Title: Danio rerio ampd2b – AMP deaminase [A0A8M3AV69]

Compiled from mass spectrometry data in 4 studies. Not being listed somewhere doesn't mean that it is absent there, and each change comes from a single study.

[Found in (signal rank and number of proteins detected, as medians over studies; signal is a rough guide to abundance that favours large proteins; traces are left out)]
• eye | #1800 of 2700 (1 study)
• larva | #3300 of 6000 (1 study)
• PAC2 cells | #3900 of 6400 (1 study)
• embryo | #4300 of 7700 (1 study)